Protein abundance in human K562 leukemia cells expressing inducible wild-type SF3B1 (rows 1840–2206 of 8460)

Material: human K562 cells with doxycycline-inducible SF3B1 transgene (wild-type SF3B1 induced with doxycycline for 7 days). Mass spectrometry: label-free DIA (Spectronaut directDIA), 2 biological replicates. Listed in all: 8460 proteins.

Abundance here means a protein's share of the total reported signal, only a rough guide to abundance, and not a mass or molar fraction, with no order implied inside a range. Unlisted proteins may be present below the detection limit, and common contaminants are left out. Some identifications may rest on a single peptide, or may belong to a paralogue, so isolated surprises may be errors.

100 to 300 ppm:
gene_name	protein_name
ABI1	Abl interactor 1
AP3D1	AP-3 complex subunit delta-1
ARGLU1	Arginine and glutamate-rich protein 1
ATP6V1C1	V-type proton ATPase subunit C 1
CIRBP	Cold-inducible RNA-binding protein
COA4	Cytochrome c oxidase assembly factor 4 homolog, mitochondrial
CTSZ	Cathepsin Z
CUL3	Cullin-3
DNPH1	5-hydroxymethyl-dUMP N-hydrolase
EXOSC10	Exosome complex component 10
GNAS	Guanine nucleotide-binding protein G(s) subunit alpha isoforms short
HIKESHI	Protein Hikeshi
IPO11	Importin-11
MAVS	Mitochondrial antiviral-signaling protein
MRPS6	Small ribosomal subunit protein bS6m
OSBPL3	Oxysterol-binding protein-related protein 3
OSTF1	Osteoclast-stimulating factor 1
PBDC1	Protein PBDC1
PCBP3	Poly(rC)-binding protein 3
PHF8	Histone lysine demethylase PHF8
POLR1D	DNA-directed RNA polymerases I and III subunit RPAC2
PPP1R14A	Protein phosphatase 1 regulatory subunit 14A
PRRC1	Protein PRRC1
PYCR3	Pyrroline-5-carboxylate reductase 3
RAB35	Ras-related protein Rab-35
RAP2B	Ras-related protein Rap-2b
RASA2	Ras GTPase-activating protein 2
RBM34	RNA-binding protein 34
RPL7L1	Ribosomal protein uL30-like
RSU1	Ras suppressor protein 1
SPCS3	Signal peptidase complex subunit 3
SUPT6H	Transcription elongation factor SPT6
SURF4	Surfeit locus protein 4
THYN1	Thymocyte nuclear protein 1
TMA7	Translation machinery-associated protein 7
TMEM33	Transmembrane protein 33

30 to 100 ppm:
gene_name	protein
AAMP	Angio-associated migratory cell protein
AARS2	Alanine--tRNA ligase, mitochondrial
ABCB10	ATP-binding cassette sub-family B member 10, mitochondrial
ABHD16A	Phosphatidylserine lipase ABHD16A
ACACA	Acetyl-CoA carboxylase 1
ACAD9	Complex I assembly factor ACAD9, mitochondrial
ACOX1	Peroxisomal acyl-coenzyme A oxidase 1
ADPRS	ADP-ribosylhydrolase ARH3
AFG2A	ATPase family gene 2 protein homolog A
AGK	Acylglycerol kinase, mitochondrial
AGL	Glycogen debranching enzyme
AHCTF1	Protein ELYS
ALDH1B1	Aldehyde dehydrogenase X, mitochondrial
ANAPC7	Anaphase-promoting complex subunit 7
ANKMY2	Ankyrin repeat and MYND domain-containing protein 2
AP1M1	AP-1 complex subunit mu-1
AP2A2	AP-2 complex subunit alpha-2
APC	Adenomatous polyposis coli protein
APIP	Methylthioribulose-1-phosphate dehydratase
APMAP	Adipocyte plasma membrane-associated protein
ARL3	ADP-ribosylation factor-like protein 3
ATG7	Ubiquitin-like modifier-activating enzyme ATG7
ATP6V1F	V-type proton ATPase subunit F
ATP6V1H	V-type proton ATPase subunit H
BCAT2	Branched-chain-amino-acid aminotransferase, mitochondrial
BCL7A	B-cell CLL/lymphoma 7 protein family member A
BCOR	BCL-6 corepressor
BRD4	Bromodomain-containing protein 4
BTF3L4	Transcription factor BTF3 homolog 4
BUD31	Protein BUD31 homolog
C11orf68	UPF0696 protein C11orf68
CAB39	Calcium-binding protein 39
CCDC50	Coiled-coil domain-containing protein 50
CCDC9	Coiled-coil domain-containing protein 9
CDC45	Cell division control protein 45 homolog
CDK5RAP3	CDK5 regulatory subunit-associated protein 3
CDK6	Cyclin-dependent kinase 6
CDKAL1	Threonylcarbamoyladenosine tRNA methylthiotransferase
CHCHD4	Mitochondrial intermembrane space import and assembly protein 40
CHID1	Chitinase domain-containing protein 1
CHMP1A	Charged multivesicular body protein 1a
CHMP2A	Charged multivesicular body protein 2a
CHMP5	Charged multivesicular body protein 5
CHP1	Calcineurin B homologous protein 1
CIAO2A	Cytosolic iron-sulfur assembly component 2A
CLIC2	Chloride intracellular channel protein 2
CLPX	ATP-dependent clpX-like chaperone, mitochondrial
CMC1	COX assembly mitochondrial protein homolog
CNOT10	CCR4-NOT transcription complex subunit 10
CNOT3	CCR4-NOT transcription complex subunit 3
COL6A2	Collagen alpha-2(VI) chain
COPS2	COP9 signalosome complex subunit 2
COPS8	COP9 signalosome complex subunit 8
CORO7	Coronin-7
COTL1	Coactosin-like protein
COX20	Cytochrome c oxidase assembly protein COX20, mitochondrial
CRTAP	Cartilage-associated protein
CSNK2A2	Casein kinase II subunit alpha'
CSTF1	Cleavage stimulation factor subunit 1
CTBP2	C-terminal-binding protein 2
CTNND1	Catenin delta-1
CTSC	Dipeptidyl peptidase 1
CTU2	Cytoplasmic tRNA 2-thiolation protein 2
CWC22	Pre-mRNA-splicing factor CWC22 homolog
CXXC1	CXXC-type zinc finger protein 1
DDX10	Probable ATP-dependent RNA helicase DDX10
DDX54	ATP-dependent RNA helicase DDX54
DEF6	Differentially expressed in FDCP 6 homolog
DHPS	Deoxyhypusine synthase
DHX16	Pre-mRNA-splicing factor ATP-dependent RNA helicase DHX16
DIMT1	Dimethyladenosine transferase
DPF2	Zinc finger protein ubi-d4
DRAP1	Dr1-associated corepressor
DYNC1LI1	Cytoplasmic dynein 1 light intermediate chain 1
DYNLL1	Dynein light chain 1, cytoplasmic
EARS2	Nondiscriminating glutamyl-tRNA synthetase EARS2, mitochondrial
ECI2	Enoyl-CoA delta isomerase 2
EIF1	Eukaryotic translation initiation factor 1
EIF2D	Eukaryotic translation initiation factor 2D
EIF4A2	Eukaryotic initiation factor 4A-II
EIF4EBP1	Eukaryotic translation initiation factor 4E-binding protein 1
EIPR1	EARP and GARP complex-interacting protein 1
ELP1	Elongator complex protein 1
ELP2	Elongator complex protein 2
EMC1	ER membrane protein complex subunit 1
ENOPH1	Enolase-phosphatase E1
EP300	Histone acetyltransferase p300
EPB41L3	Band 4.1-like protein 3
EPPK1	Epiplakin
ERLIN2	Erlin-2
EXOC3	Exocyst complex component 3
EXOC4	Exocyst complex component 4
EXOSC2	Exosome complex component RRP4
EXOSC7	Exosome complex component RRP42
FABP5	Fatty acid-binding protein 5
FAHD2A	Oxaloacetate tautomerase FAHD2A, mitochondrial
FANCI	Fanconi anemia group I protein
FCGR2A	Low affinity immunoglobulin gamma Fc region receptor II-a
FDFT1	Squalene synthase
FLAD1	FAD synthase
FN3KRP	Ketosamine-3-kinase
FNTA	Protein farnesyltransferase/geranylgeranyltransferase type-1 subunit alpha
GABARAPL2	Gamma-aminobutyric acid receptor-associated protein-like 2
GBF1	Golgi-specific brefeldin A-resistance guanine nucleotide exchange factor 1
GCA	Grancalcin
GDI1	Rab GDP dissociation inhibitor alpha
GEMIN4	Gem-associated protein 4
GLS	Glutaminase kidney isoform, mitochondrial
GNB2	Guanine nucleotide-binding protein G(I)/G(S)/G(T) subunit beta-2
GNPAT	Dihydroxyacetone phosphate acyltransferase
GNPDA1	Glucosamine-6-phosphate deaminase 1
GSK3A	Glycogen synthase kinase-3 alpha
GTF3C5	General transcription factor 3C polypeptide 5
GTPBP1	GTP-binding protein 1
HBS1L	HBS1-like protein
HEMGN	Hemogen
HERC2	E3 ubiquitin-protein ligase HERC2
HEXA	Beta-hexosaminidase subunit alpha
HMOX2	Heme oxygenase 2
HSD17B8	(3R)-3-hydroxyacyl-CoA dehydrogenase
HTATSF1	17S U2 SnRNP complex component HTATSF1
IDI1	Isopentenyl-diphosphate Delta-isomerase 1
IGF2R	Cation-independent mannose-6-phosphate receptor
IMP4	U3 small nucleolar ribonucleoprotein protein IMP4
INCENP	Inner centromere protein
INTS13	Integrator complex subunit 13
IRF3	Interferon regulatory factor 3
JMJD6	Bifunctional arginine demethylase and lysyl-hydroxylase JMJD6
KPNA3	Importin subunit alpha-4
L3MBTL3	Lethal(3)malignant brain tumor-like protein 3
LARP4	La-related protein 4
LARP4B	La-related protein 4B
LIG1	DNA ligase 1
LIG3	DNA ligase 3
LIMS1	LIM and senescent cell antigen-like-containing domain protein 1
LPCAT1	Lysophosphatidylcholine acyltransferase 1
LRWD1	Leucine-rich repeat and WD repeat-containing protein 1
LSG1	Large subunit GTPase 1 homolog
LSM1	U6 snRNA-associated Sm-like protein LSm1
LTN1	E3 ubiquitin-protein ligase listerin
LYN	Tyrosine-protein kinase Lyn
LYPLA2	Acyl-protein thioesterase 2
MACF1	Microtubule-actin cross-linking factor 1, isoforms 1/2/3/4/5
MAK16	Protein MAK16 homolog
MAP2K1	Dual specificity mitogen-activated protein kinase kinase 1
ME2	NAD-dependent malic enzyme, mitochondrial
MED15	Mediator of RNA polymerase II transcription subunit 15
MESD	LRP chaperone MESD
METAP1	Methionine aminopeptidase 1
METAP2	Methionine aminopeptidase 2
MIA3	Transport and Golgi organization protein 1 homolog
MOB1B	MOB kinase activator 1B
MORC3	MORC family CW-type zinc finger protein 3
MRPL1	Large ribosomal subunit protein uL1m
MRPL13	Large ribosomal subunit protein uL13m
MRPL15	Large ribosomal subunit protein uL15m
MRPL23	Large ribosomal subunit protein uL23m
MRPL41	Large ribosomal subunit protein mL41
MRPL49	Large ribosomal subunit protein mL49
MRPL58	Large ribosomal subunit protein mL62
MRPS15	Small ribosomal subunit protein uS15m
MRPS27	Small ribosomal subunit protein mS27
MRPS31	Small ribosomal subunit protein mS31
MSI2	RNA-binding protein Musashi homolog 2
MT-CYB	Cytochrome b
MTA1	Metastasis-associated protein MTA1
MVD	Diphosphomevalonate decarboxylase
N4BP1	NEDD4-binding protein 1
NAA25	N-alpha-acetyltransferase 25, NatB auxiliary subunit
NADK2	NAD kinase 2, mitochondrial
NAE1	NEDD8-activating enzyme E1 regulatory subunit
NCAPG	Condensin complex subunit 3
NCSTN	Nicastrin
NDUFB6	NADH dehydrogenase [ubiquinone] 1 beta subcomplex subunit 6
NDUFB9	NADH dehydrogenase [ubiquinone] 1 beta subcomplex subunit 9
NEDD8	Ubiquitin-like protein NEDD8
NFS1	Cysteine desulfurase
NLN	Neurolysin, mitochondrial
NOL10	Nucleolar protein 10
NOL11	Nucleolar protein 11
NOL7	U3 small nucleolar RNA-associated protein NOL7
NOL9	Polynucleotide 5'-hydroxyl-kinase NOL9
NOMO2	BOS complex subunit NOMO2
NOP10	H/ACA ribonucleoprotein complex subunit 3
NRBP1	Nuclear receptor-binding protein
NRDC	Nardilysin
NSDHL	Sterol-4-alpha-carboxylate 3-dehydrogenase, decarboxylating
NUCB1	Nucleobindin-1
NUCB2	Nucleobindin-2
NUDCD2	NudC domain-containing protein 2
NUSAP1	Nucleolar and spindle-associated protein 1
NXF1	Nuclear RNA export factor 1
OARD1	ADP-ribose glycohydrolase OARD1
OPA1	Dynamin-like GTPase OPA1, mitochondrial
OR5AC2	Olfactory receptor 5AC2
OSTC	Oligosaccharyltransferase complex subunit OSTC
OTUD6B	Deubiquitinase OTUD6B
OTUD7B	OTU domain-containing protein 7B
PACSIN2	Protein kinase C and casein kinase substrate in neurons protein 2
PAF1	RNA polymerase II-associated factor 1 homolog
PAK1IP1	p21-activated protein kinase-interacting protein 1
PAPOLA	Poly(A) polymerase alpha
PCYOX1	Prenylcysteine oxidase 1
PCYT1A	Choline-phosphate cytidylyltransferase A
PEX14	Peroxisomal membrane protein PEX14
PFDN4	Prefoldin subunit 4
PGRMC2	Membrane-associated progesterone receptor component 2
PHF6	PHD finger protein 6
PIN4	Peptidyl-prolyl cis-trans isomerase NIMA-interacting 4
PITHD1	PITH domain-containing protein 1
PLCH1	1-phosphatidylinositol 4,5-bisphosphate phosphodiesterase eta-1
PLOD2	Procollagen-lysine,2-oxoglutarate 5-dioxygenase 2
PLPBP	Pyridoxal phosphate homeostasis protein
PNO1	RNA-binding protein PNO1
POLDIP3	Polymerase delta-interacting protein 3
POLR2C	DNA-directed RNA polymerase II subunit RPB3
POLR2D	DNA-directed RNA polymerase II subunit RPB4
PPAN	Suppressor of SWI4 1 homolog
PPOX	Protoporphyrinogen oxidase
PPP2R5D	Serine/threonine-protein phosphatase 2A 56 kDa regulatory subunit delta isoform
PPP6C	Serine/threonine-protein phosphatase 6 catalytic subunit
PPWD1	Peptidylprolyl isomerase domain and WD repeat-containing protein 1
PRAME	Melanoma antigen preferentially expressed in tumors
PRKAA1	5'-AMP-activated protein kinase catalytic subunit alpha-1
PRKAR2A	cAMP-dependent protein kinase type II-alpha regulatory subunit
PRPS1	Ribose-phosphate pyrophosphokinase 1
PSME3IP1	PSME3-interacting protein
PTER	N-acetyltaurine hydrolase
PTPN1	Tyrosine-protein phosphatase non-receptor type 1
PTPN23	Tyrosine-protein phosphatase non-receptor type 23
PUM3	Pumilio homolog 3
PURB	Transcriptional regulator protein Pur-beta
PUS1	Pseudouridylate synthase 1 homolog
PYGB	Glycogen phosphorylase, brain form
PYGL	Glycogen phosphorylase, liver form
QTRT1	Queuine tRNA-ribosyltransferase catalytic subunit 1
RAB3GAP1	Rab3 GTPase-activating protein catalytic subunit
RAB4A	Ras-related protein Rab-4A
RALA	Ras-related protein Ral-A
RBBP5	Retinoblastoma-binding protein 5
RBM12B	RNA-binding protein 12B
RBM22	Pre-mRNA-splicing factor RBM22
RIF1	Telomere-associated protein RIF1
RMDN1	Regulator of microtubule dynamics protein 1
RPIA	Ribose-5-phosphate isomerase
RRBP1	Ribosome-binding protein 1
RTF1	RNA polymerase-associated protein RTF1 homolog
SCP2	Sterol carrier protein 2
SCYL1	N-terminal kinase-like protein
SDSL	Serine dehydratase-like
SEC11A	Signal peptidase complex catalytic subunit SEC11A
SEC62	Translocation protein SEC62
SEPTIN5	Septin-5
SF3B4	Splicing factor 3B subunit 4
SHMT1	Serine hydroxymethyltransferase, cytosolic
SHPK	Sedoheptulokinase
SLC25A12	Electrogenic aspartate/glutamate antiporter SLC25A12, mitochondrial
SLC25A13	Electrogenic aspartate/glutamate antiporter SLC25A13, mitochondrial
SLC25A24	Mitochondrial adenyl nucleotide antiporter SLC25A24
SLC35B2	Adenosine 3'-phospho 5'-phosphosulfate transporter 1
SLTM	SAFB-like transcription modulator
SMAP	Small acidic protein
SMIM20	Small integral membrane protein 20
SNX12	Sorting nexin-12
SPC25	Kinetochore protein Spc25
SRA1	Steroid receptor RNA activator 1
SRP72	Signal recognition particle subunit SRP72
SRSF4	Serine/arginine-rich splicing factor 4
STAT1	Signal transducer and activator of transcription 1-alpha/beta
STK24	Serine/threonine-protein kinase 24
STRBP	Spermatid perinuclear RNA-binding protein
STUB1	E3 ubiquitin-protein ligase CHIP
SYT4	Synaptotagmin-4
TACC3	Transforming acidic coiled-coil-containing protein 3
TAP1	Antigen peptide transporter 1
TARS2	Threonine--tRNA ligase, mitochondrial
TBC1D2	TBC1 domain family member 2A
TBRG4	FAST kinase domain-containing protein 4
TESC	Calcineurin B homologous protein 3
TFB2M	Dimethyladenosine transferase 2, mitochondrial
TFPI	Tissue factor pathway inhibitor
THOC1	THO complex subunit 1
THOC3	THO complex subunit 3
THOC6	THO complex subunit 6
TIMM17B	Mitochondrial import inner membrane translocase subunit Tim17-B
TIMM9	Mitochondrial import inner membrane translocase subunit Tim9
TKFC	Triokinase/FMN cyclase
TMED5	Transmembrane emp24 domain-containing protein 5
TMEM126A	Transmembrane protein 126A
TMEM43	Transmembrane protein 43
TNPO2	Transportin-2
TP53BP1	TP53-binding protein 1
TRNT1	CCA tRNA nucleotidyltransferase 1, mitochondrial
TSNAX	Translin-associated protein X
TSR1	Pre-rRNA-processing protein TSR1 homolog
TUBA1C	Tubulin alpha-1C chain
TXNDC9	Thioredoxin domain-containing protein 9
UBE2E1	Ubiquitin-conjugating enzyme E2 E1
UBE2Z	Ubiquitin-conjugating enzyme E2 Z
UBE4A	Ubiquitin conjugation factor E4 A
UBR5	E3 ubiquitin-protein ligase UBR5
UBTF	Nucleolar transcription factor 1
UBXN4	UBX domain-containing protein 4
UCK2	Uridine-cytidine kinase 2
UFL1	E3 UFM1-protein ligase 1
UMPS	Uridine 5'-monophosphate synthase
URM1	Ubiquitin-related modifier 1
USP15	Ubiquitin carboxyl-terminal hydrolase 15
USP39	Ubiquitin carboxyl-terminal hydrolase 39
USP47	Ubiquitin carboxyl-terminal hydrolase 47
UTP20	Small subunit processome component 20 homolog
UTP4	U3 small nucleolar RNA-associated protein 4 homolog
UTP6	U3 small nucleolar RNA-associated protein 6 homolog
VCPIP1	Deubiquitinating protein VCPIP1
VPS28	Vacuolar protein sorting-associated protein 28 homolog
VTA1	Vacuolar protein sorting-associated protein VTA1 homolog
WDHD1	WD repeat and HMG-box DNA-binding protein 1
WDR12	Ribosome biogenesis protein WDR12
WDR3	WD repeat-containing protein 3
WNK1	Serine/threonine-protein kinase WNK1
XAB2	Pre-mRNA-splicing factor SYF1
YDJC	Carbohydrate deacetylase
YME1L1	ATP-dependent zinc metalloprotease YME1L1
YOD1	Ubiquitin thioesterase OTU1
YTHDF2	YTH domain-containing family protein 2
YTHDF3	YTH domain-containing family protein 3
ZC3HC1	Zinc finger C3HC-type protein 1
ZFHX2	Zinc finger homeobox protein 2
ZFPL1	Zinc finger protein-like 1
ZNF143	Zinc finger protein 143
ZNF326	DBIRD complex subunit ZNF326